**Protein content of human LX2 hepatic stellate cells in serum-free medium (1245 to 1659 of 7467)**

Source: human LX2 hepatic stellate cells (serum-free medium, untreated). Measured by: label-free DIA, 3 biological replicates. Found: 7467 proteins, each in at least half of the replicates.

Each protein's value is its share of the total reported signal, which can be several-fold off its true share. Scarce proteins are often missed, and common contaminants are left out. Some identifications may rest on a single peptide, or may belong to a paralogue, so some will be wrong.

| rank | gene | accession | share (ppm) |
| --- | --- | --- | --- |
| 1245 | PSMD14 | O00487 | 130 |
| 1246 | SPARC | P09486 | 130 |
| 1247 | ILF2 | Q12905 | 130 |
| 1248 | SQOR | Q9Y6N5 | 130 |
| 1249 | MAP7D1 | Q3KQU3 | 130 |
| 1250 | SLC3A2 | P08195 | 130 |
| 1251 | ITGAV | P06756 | 130 |
| 1252 | KLC1 | Q07866 | 130 |
| 1253 | CHMP3 | Q9Y3E7 | 130 |
| 1254 | LONP1 | P36776 | 130 |
| 1255 | ARF3 | P61204 | 130 |
| 1256 | DST | Q03001 | 130 |
| 1257 | WDR18 | Q9BV38 | 130 |
| 1258 | KARS1 | Q15046 | 130 |
| 1259 | NCAPH | Q15003 | 130 |
| 1260 | IST1 | P53990 | 130 |
| 1261 | LCP1 | P13796 | 130 |
| 1262 | EIF2A | Q9BY44 | 130 |
| 1263 | USP7 | Q93009 | 130 |
| 1264 | RAVER1 | Q8IY67 | 130 |
| 1265 | RPS27L | Q71UM5 | 130 |
| 1266 | PTPN1 | P18031 | 130 |
| 1267 | UBL5 | Q9BZL1 | 130 |
| 1268 | ALDH4A1 | P30038 | 130 |
| 1269 | CSK | P41240 | 130 |
| 1270 | P3H1 | Q32P28 | 130 |
| 1271 | PPP1R7 | Q15435 | 130 |
| 1272 | SLC25A12 | O75746 | 130 |
| 1273 | UCHL5 | Q9Y5K5 | 130 |
| 1274 | UBE2L3 | P68036 | 130 |
| 1275 | ATP5ME | P56385 | 130 |
| 1276 | LSS | P48449 | 130 |
| 1277 | HERC4 | Q5GLZ8 | 130 |
| 1278 | NUP133 | Q8WUM0 | 130 |
| 1279 | STK24 | Q9Y6E0 | 130 |
| 1280 | CSRP2 | Q16527 | 130 |
| 1281 | LYAR | Q9NX58 | 130 |
| 1282 | UQCRFS1 | P47985 | 130 |
| 1283 | CKAP5 | Q14008 | 130 |
| 1284 | ICAM1 | P05362 | 130 |
| 1285 | SYNJ2BP | P57105 | 130 |
| 1286 | XRCC4 | Q13426 | 130 |
| 1287 | COLGALT1 | Q8NBJ5 | 130 |
| 1288 | SEC63 | Q9UGP8 | 130 |
| 1289 | MTDH | Q86UE4 | 130 |
| 1290 | RTRAF | Q9Y224 | 130 |
| 1291 | CTNNBL1 | Q8WYA6 | 130 |
| 1292 | CLCC1 | Q96S66 | 130 |
| 1293 | HACD3 | Q9P035 | 130 |
| 1294 | IDI1 | Q13907 | 130 |
| 1295 | AP2M1 | Q96CW1 | 130 |
| 1296 | LARP4B | Q92615 | 130 |
| 1297 | EEF1E1 | O43324 | 130 |
| 1298 | HCLS1 | P14317 | 130 |
| 1299 | FAF2 | Q96CS3 | 130 |
| 1300 | CORO1B | Q9BR76 | 130 |
| 1301 | KANK2 | Q63ZY3 | 130 |
| 1302 | SF3A3 | Q12874 | 130 |
| 1303 | PGLS | O95336 | 130 |
| 1304 | MAGED2 | Q9UNF1 | 130 |
| 1305 | ARFGAP1 | Q8N6T3 | 130 |
| 1306 | MTAP | Q13126 | 130 |
| 1307 | SCAMP1 | O15126 | 130 |
| 1308 | CKS1B | P61024 | 130 |
| 1309 | SYPL1 | Q16563 | 130 |
| 1310 | SMC1A | Q14683 | 130 |
| 1311 | IPO4 | Q8TEX9 | 130 |
| 1312 | NCBP1 | Q09161 | 130 |
| 1313 | DTYMK | P23919 | 130 |
| 1314 | KPNA1 | P52294 | 130 |
| 1315 | PCYT1A | P49585 | 130 |
| 1316 | ATP5MF | P56134 | 130 |
| 1317 | PCMT1 | P22061 | 130 |
| 1318 | RAB35 | Q15286 | 130 |
| 1319 | RNASEH2A | O75792 | 130 |
| 1320 | CLUH | O75153 | 130 |
| 1321 | RAB4A | P20338 | 130 |
| 1322 | PPHLN1 | Q8NEY8 | 130 |
| 1323 | LAMC1 | P11047 | 130 |
| 1324 | CETN2 | P41208 | 130 |
| 1325 | BCL2L1 | Q07817 | 130 |
| 1326 | EIF3G | O75821 | 130 |
| 1327 | ME2 | P23368 | 130 |
| 1328 | GLRX3 | O76003 | 130 |
| 1329 | GPR107 | Q5VW38 | 130 |
| 1330 | CPOX | P36551 | 130 |
| 1331 | MOGS | Q13724 | 120 |
| 1332 | SNX3 | O60493 | 120 |
| 1333 | ECI1 | P42126 | 120 |
| 1334 | NEU1 | Q99519 | 120 |
| 1335 | H1-10 | Q92522 | 120 |
| 1336 | MYO6 | Q9UM54 | 120 |
| 1337 | SGTA | O43765 | 120 |
| 1338 | ZMPSTE24 | O75844 | 120 |
| 1339 | CNOT1 | A5YKK6 | 120 |
| 1340 | HK2 | P52789 | 120 |
| 1341 | PGP | A6NDG6 | 120 |
| 1342 | POLR2B | P30876 | 120 |
| 1343 | NDUFA10 | O95299 | 120 |
| 1344 | COX20 | Q5RI15 | 120 |
| 1345 | TPR | P12270 | 120 |
| 1346 | MYH11 | P35749 | 120 |
| 1347 | SRPRB | Q9Y5M8 | 120 |
| 1348 | MESD | Q14696 | 120 |
| 1349 | CPNE3 | O75131 | 120 |
| 1350 | ILKAP | Q9H0C8 | 120 |
| 1351 | CLPTM1L | Q96KA5 | 120 |
| 1352 | GIGYF2 | Q6Y7W6 | 120 |
| 1353 | TMEM106B | Q9NUM4 | 120 |
| 1354 | UCHL3 | P15374 | 120 |
| 1355 | SNAP23 | O00161 | 120 |
| 1356 | LARP1 | Q6PKG0 | 120 |
| 1357 | LMO7 | Q8WWI1 | 120 |
| 1358 | EIF4A2 | Q14240 | 120 |
| 1359 | TMEM205 | Q6UW68 | 120 |
| 1360 | RPL24 | P83731 | 120 |
| 1361 | THOP1 | P52888 | 120 |
| 1362 | PPP4R1 | Q8TF05 | 120 |
| 1363 | SLC30A7 | Q8NEW0 | 120 |
| 1364 | NUP35 | Q8NFH5 | 120 |
| 1365 | SFT2D2 | O95562 | 120 |
| 1366 | METTL14 | Q9HCE5 | 120 |
| 1367 | LBR | Q14739 | 120 |
| 1368 | MRPS27 | Q92552 | 120 |
| 1369 | TPP2 | P29144 | 120 |
| 1370 | ABI1 | Q8IZP0 | 120 |
| 1371 | SNAP29 | O95721 | 120 |
| 1372 | DNMT1 | P26358 | 120 |
| 1373 | CNPY2 | Q9Y2B0 | 120 |
| 1374 | XPO7 | Q9UIA9 | 120 |
| 1375 | VAT1L | Q9HCJ6 | 120 |
| 1376 | ERAP1 | Q9NZ08 | 120 |
| 1377 | IGF2R | P11717 | 120 |
| 1378 | MTA2 | O94776 | 120 |
| 1379 | RPL35A | P18077 | 120 |
| 1380 | AIMP1 | Q12904 | 120 |
| 1381 | ACTR10 | Q9NZ32 | 120 |
| 1382 | TRIM25 | Q14258 | 120 |
| 1383 | CHORDC1 | Q9UHD1 | 120 |
| 1384 | ADI1 | Q9BV57 | 120 |
| 1385 | BOLA2 | Q9H3K6 | 120 |
| 1386 | PPM1B | O75688 | 120 |
| 1387 | GBP1 | P32455 | 120 |
| 1388 | MRPS26 | Q9BYN8 | 120 |
| 1389 | ADSL | P30566 | 120 |
| 1390 | PRMT5 | O14744 | 120 |
| 1391 | MTHFD1L | Q6UB35 | 120 |
| 1392 | VKORC1 | Q9BQB6 | 120 |
| 1393 | GSS | P48637 | 120 |
| 1394 | AP1M1 | Q9BXS5 | 120 |
| 1395 | PSMB8 | P28062 | 120 |
| 1396 | GIPC1 | O14908 | 120 |
| 1397 | BLMH | Q13867 | 120 |
| 1398 | AP2A2 | O94973 | 120 |
| 1399 | ALG5 | Q9Y673 | 120 |
| 1400 | PFKM | P08237 | 120 |
| 1401 | HSD17B12 | Q53GQ0 | 120 |
| 1402 | VBP1 | P61758 | 120 |
| 1403 | POLR1C | O15160 | 120 |
| 1404 | PDS5A | Q29RF7 | 120 |
| 1405 | SLC27A4 | Q6P1M0 | 120 |
| 1406 | CDK5 | Q00535 | 120 |
| 1407 | TRAP1 | Q12931 | 120 |
| 1408 | TMSB4X | P62328 | 120 |
| 1409 | SLC44A1 | Q8WWI5 | 120 |
| 1410 | BIN1 | O00499 | 120 |
| 1411 | PITRM1 | Q5JRX3 | 120 |
| 1412 | LRP1 | Q07954 | 120 |
| 1413 | RAD23A | P54725 | 120 |
| 1414 | SH2D4A | Q9H788 | 120 |
| 1415 | LNPK | Q9C0E8 | 120 |
| 1416 | GNA13 | Q14344 | 120 |
| 1417 | IDH2 | P48735 | 120 |
| 1418 | CUL2 | Q13617 | 120 |
| 1419 | PMM2 | O15305 | 120 |
| 1420 | RAB8A | P61006 | 110 |
| 1421 | GHITM | Q9H3K2 | 110 |
| 1422 | EMC2 | Q15006 | 110 |
| 1423 | TMA7 | Q9Y2S6 | 110 |
| 1424 | PML | P29590 | 110 |
| 1425 | YAP1 | P46937 | 110 |
| 1426 | NEK7 | Q8TDX7 | 110 |
| 1427 | GFPT1 | Q06210 | 110 |
| 1428 | NRAS | P01111 | 110 |
| 1429 | STX4 | Q12846 | 110 |
| 1430 | SYNGR1 | O43759 | 110 |
| 1431 | NT5C | Q8TCD5 | 110 |
| 1432 | FAM3C | Q92520 | 110 |
| 1433 | CDH13 | P55290 | 110 |
| 1434 | TRAPPC3 | O43617 | 110 |
| 1435 | SBDS | Q9Y3A5 | 110 |
| 1436 | KIF2C | Q99661 | 110 |
| 1437 | TMEM126A | Q9H061 | 110 |
| 1438 | MRPS18B | Q9Y676 | 110 |
| 1439 | NUP205 | Q92621 | 110 |
| 1440 | SRM | P19623 | 110 |
| 1441 | ERP44 | Q9BS26 | 110 |
| 1442 | ZNF185 | O15231 | 110 |
| 1443 | DPM1 | O60762 | 110 |
| 1444 | UFL1 | O94874 | 110 |
| 1445 | BUB1 | O43683 | 110 |
| 1446 | AASS | Q9UDR5 | 110 |
| 1447 | IGBP1 | P78318 | 110 |
| 1448 | STT3B | Q8TCJ2 | 110 |
| 1449 | SEC16A | O15027 | 110 |
| 1450 | NUP93 | Q8N1F7 | 110 |
| 1451 | PRPF31 | Q8WWY3 | 110 |
| 1452 | UQCRC2 | P22695 | 110 |
| 1453 | AACS | Q86V21 | 110 |
| 1454 | DNAJC2 | Q99543 | 110 |
| 1455 | HCCS | P53701 | 110 |
| 1456 | OVCA2 | Q8WZ82 | 110 |
| 1457 | MANF | P55145 | 110 |
| 1458 | ACACA | Q13085 | 110 |
| 1459 | GRHPR | Q9UBQ7 | 110 |
| 1460 | EIF3J | O75822 | 110 |
| 1461 | KTN1 | Q86UP2 | 110 |
| 1462 | NIBAN1 | Q9BZQ8 | 110 |
| 1463 | RIN1 | Q13671 | 110 |
| 1464 | FAF1 | Q9UNN5 | 110 |
| 1465 | UBE2I | P63279 | 110 |
| 1466 | TPP1 | O14773 | 110 |
| 1467 | PRDX2 | P32119 | 110 |
| 1468 | CEP55 | Q53EZ4 | 110 |
| 1469 | BST2 | Q10589 | 110 |
| 1470 | ROCK1 | Q13464 | 110 |
| 1471 | PTPN23 | Q9H3S7 | 110 |
| 1472 | SOD1 | P00441 | 110 |
| 1473 | ANO6 | Q4KMQ2 | 110 |
| 1474 | HMOX1 | P09601 | 110 |
| 1475 | HMOX2 | P30519 | 110 |
| 1476 | PSME3 | P61289 | 110 |
| 1477 | PPP4C | P60510 | 110 |
| 1478 | CLIP1 | P30622 | 110 |
| 1479 | BAG6 | P46379 | 110 |
| 1480 | PGK2 | P07205 | 110 |
| 1481 | PRPS2 | P11908 | 110 |
| 1482 | GNAI3 | P08754 | 110 |
| 1483 | CKAP2 | Q8WWK9 | 110 |
| 1484 | ARPIN | Q7Z6K5 | 110 |
| 1485 | RANBP3 | Q9H6Z4 | 110 |
| 1486 | NDUFS8 | O00217 | 110 |
| 1487 | TMED7 | Q9Y3B3 | 110 |
| 1488 | VPS25 | Q9BRG1 | 110 |
| 1489 | SNRPB | P14678 | 110 |
| 1490 | SERPINB8 | P50452 | 110 |
| 1491 | CDH4 | P55283 | 110 |
| 1492 | DPP9 | Q86TI2 | 110 |
| 1493 | PSMD6 | Q15008 | 110 |
| 1494 | EIF2B3 | Q9NR50 | 110 |
| 1495 | EIF5B | O60841 | 110 |
| 1496 | RRAS | P10301 | 110 |
| 1497 | DDX3X | O00571 | 110 |
| 1498 | PGAM5 | Q96HS1 | 110 |
| 1499 | NEMP1 | O14524 | 110 |
| 1500 | HNRNPH3 | P31942 | 110 |
| 1501 | ELMOD2 | Q8IZ81 | 110 |
| 1502 | CBX3 | Q13185 | 110 |
| 1503 | PIN1 | Q13526 | 110 |
| 1504 | CCDC50 | Q8IVM0 | 110 |
| 1505 | DENR | O43583 | 110 |
| 1506 | GNAQ | P50148 | 110 |
| 1507 | NAA10 | P41227 | 110 |
| 1508 | MYO1E | Q12965 | 110 |
| 1509 | RAB5IF | Q9BUV8 | 110 |
| 1510 | BZW1 | Q7L1Q6 | 110 |
| 1511 | PRPF6 | O94906 | 110 |
| 1512 | DLGAP5 | Q15398 | 110 |
| 1513 | MPRIP | Q6WCQ1 | 110 |
| 1514 | RPL19 | P84098 | 110 |
| 1515 | IARS1 | P41252 | 110 |
| 1516 | MGAT1 | P26572 | 110 |
| 1517 | NDUFAF3 | Q9BU61 | 110 |
| 1518 | RRAS2 | P62070 | 110 |
| 1519 | LYPLA1 | O75608 | 110 |
| 1520 | CACYBP | Q9HB71 | 110 |
| 1521 | SMARCD2 | Q92925 | 110 |
| 1522 | RANBP2 | P49792 | 110 |
| 1523 | YARS2 | Q9Y2Z4 | 110 |
| 1524 | YBX1 | P67809 | 110 |
| 1525 | PNPT1 | Q8TCS8 | 110 |
| 1526 | AFAP1 | Q8N556 | 110 |
| 1527 | RAD50 | Q92878 | 110 |
| 1528 | DCTN4 | Q9UJW0 | 110 |
| 1529 | DDX42 | Q86XP3 | 110 |
| 1530 | PSPC1 | Q8WXF1 | 110 |
| 1531 | PQBP1 | O60828 | 110 |
| 1532 | ASH2L | Q9UBL3 | 110 |
| 1533 | TXLNA | P40222 | 110 |
| 1534 | AIP | O00170 | 110 |
| 1535 | CDK5RAP3 | Q96JB5 | 110 |
| 1536 | RAB32 | Q13637 | 100 |
| 1537 | SLC29A1 | Q99808 | 100 |
| 1538 | MICALL1 | Q8N3F8 | 100 |
| 1539 | SNRPA | P09012 | 100 |
| 1540 | QRICH1 | Q2TAL8 | 100 |
| 1541 | PLCG1 | P19174 | 100 |
| 1542 | PSMD5 | Q16401 | 100 |
| 1543 | MRPL34 | Q9BQ48 | 100 |
| 1544 | PITHD1 | Q9GZP4 | 100 |
| 1545 | PAPSS1 | O43252 | 100 |
| 1546 | EMG1 | Q92979 | 100 |
| 1547 | RHOT2 | Q8IXI1 | 100 |
| 1548 | HOOK3 | Q86VS8 | 100 |
| 1549 | PSMG2 | Q969U7 | 100 |
| 1550 | DNAJB11 | Q9UBS4 | 100 |
| 1551 | STAU1 | O95793 | 100 |
| 1552 | PPCS | Q9HAB8 | 100 |
| 1553 | UBA6 | A0AVT1 | 100 |
| 1554 | SF3A1 | Q15459 | 100 |
| 1555 | ACAA1 | P09110 | 100 |
| 1556 | PUM1 | Q14671 | 100 |
| 1557 | CCDC47 | Q96A33 | 100 |
| 1558 | EIF5 | P55010 | 100 |
| 1559 | AIMP2 | Q13155 | 100 |
| 1560 | PPA1 | Q15181 | 100 |
| 1561 | PRKCA | P17252 | 100 |
| 1562 | TBC1D23 | Q9NUY8 | 100 |
| 1563 | PSMG1 | O95456 | 100 |
| 1564 | GORASP2 | Q9H8Y8 | 100 |
| 1565 | VTI1B | Q9UEU0 | 100 |
| 1566 | PDE12 | Q6L8Q7 | 100 |
| 1567 | SH3GLB1 | Q9Y371 | 100 |
| 1568 | CD2BP2 | O95400 | 100 |
| 1569 | DYNLT1 | P63172 | 100 |
| 1570 | MT-CO2 | P00403 | 100 |
| 1571 | MRPS25 | P82663 | 100 |
| 1572 | PPP2CB | P62714 | 100 |
| 1573 | CIAPIN1 | Q6FI81 | 100 |
| 1574 | EDC3 | Q96F86 | 100 |
| 1575 | CPPED1 | Q9BRF8 | 100 |
| 1576 | CD2AP | Q9Y5K6 | 100 |
| 1577 | UBE2S | Q16763 | 100 |
| 1578 | HS2ST1 | Q7LGA3 | 100 |
| 1579 | ACTL6A | O96019 | 100 |
| 1580 | PIK3R4 | Q99570 | 100 |
| 1581 | CC2D1A | Q6P1N0 | 100 |
| 1582 | PBXIP1 | Q96AQ6 | 100 |
| 1583 | GSTM2 | P28161 | 100 |
| 1584 | PLEKHO2 | Q8TD55 | 100 |
| 1585 | PPP2R5D | Q14738 | 100 |
| 1586 | AKAP9 | Q99996 | 100 |
| 1587 | APPL1 | Q9UKG1 | 100 |
| 1588 | AAMDC | Q9H7C9 | 100 |
| 1589 | PAIP1 | Q9H074 | 100 |
| 1590 | CDC42EP1 | Q00587 | 100 |
| 1591 | VPS4B | O75351 | 100 |
| 1592 | TACC1 | O75410 | 100 |
| 1593 | RPL15 | P61313 | 100 |
| 1594 | KRAS | P01116 | 100 |
| 1595 | PELP1 | Q8IZL8 | 100 |
| 1596 | PSME4 | Q14997 | 100 |
| 1597 | SMARCE1 | Q969G3 | 100 |
| 1598 | PPP4R3A | Q6IN85 | 100 |
| 1599 | YIPF5 | Q969M3 | 100 |
| 1600 | UBFD1 | O14562 | 100 |
| 1601 | YEATS2 | Q9ULM3 | 100 |
| 1602 | TRIO | O75962 | 100 |
| 1603 | FKBP5 | Q13451 | 100 |
| 1604 | OTULIN | Q96BN8 | 100 |
| 1605 | GHDC | Q8N2G8 | 100 |
| 1606 | NDRG3 | Q9UGV2 | 100 |
| 1607 | SOAT1 | P35610 | 100 |
| 1608 | EXOSC6 | Q5RKV6 | 100 |
| 1609 | DDR2 | Q16832 | 99 |
| 1610 | PSME3IP1 | Q9GZU8 | 99 |
| 1611 | RAPH1 | Q70E73 | 99 |
| 1612 | ENSA | O43768 | 99 |
| 1613 | ABHD10 | Q9NUJ1 | 99 |
| 1614 | TWSG1 | Q9GZX9 | 99 |
| 1615 | COPS7A | Q9UBW8 | 99 |
| 1616 | FTL | P02792 | 99 |
| 1617 | AP3D1 | O14617 | 99 |
| 1618 | TOMM70 | O94826 | 99 |
| 1619 | IRGQ | Q8WZA9 | 99 |
| 1620 | TMEM214 | Q6NUQ4 | 98 |
| 1621 | MRPS22 | P82650 | 98 |
| 1622 | RFC5 | P40937 | 98 |
| 1623 | DYNLL1 | P63167 | 98 |
| 1624 | MACF1 | Q9UPN3 | 98 |
| 1625 | KATNB1 | Q9BVA0 | 98 |
| 1626 | SYNJ2 | O15056 | 98 |
| 1627 | WDHD1 | O75717 | 98 |
| 1628 | CHMP4A | Q9BY43 | 98 |
| 1629 | JAM3 | Q9BX67 | 98 |
| 1630 | COPG2 | Q9UBF2 | 97 |
| 1631 | RAB18 | Q9NP72 | 97 |
| 1632 | RRAGB | Q5VZM2 | 97 |
| 1633 | MCCC2 | Q9HCC0 | 97 |
| 1634 | ERC1 | Q8IUD2 | 97 |
| 1635 | DCBLD2 | Q96PD2 | 97 |
| 1636 | CBFB | Q13951 | 97 |
| 1637 | PPIH | O43447 | 97 |
| 1638 | DAP3 | P51398 | 97 |
| 1639 | SCD5 | Q86SK9 | 97 |
| 1640 | WASHC2A | Q641Q2 | 97 |
| 1641 | RO60 | P10155 | 97 |
| 1642 | ATL2 | Q8NHH9 | 97 |
| 1643 | NUSAP1 | Q9BXS6 | 97 |
| 1644 | DHRS7B | Q6IAN0 | 97 |
| 1645 | CLINT1 | Q14677 | 96 |
| 1646 | TUBB3 | Q13509 | 96 |
| 1647 | MRPL40 | Q9NQ50 | 96 |
| 1648 | RBM4 | Q9BWF3 | 96 |
| 1649 | SRPRA | P08240 | 96 |
| 1650 | QDPR | P09417 | 96 |
| 1651 | CARM1 | Q86X55 | 96 |
| 1652 | GET4 | Q7L5D6 | 96 |
| 1653 | STRN | O43815 | 96 |
| 1654 | DNAJC7 | Q99615 | 96 |
| 1655 | AQR | O60306 | 96 |
| 1656 | RAB11FIP5 | Q9BXF6 | 95 |
| 1657 | HEXIM1 | O94992 | 95 |
| 1658 | SZRD1 | Q7Z422 | 95 |
| 1659 | MCU | Q8NE86 | 95 |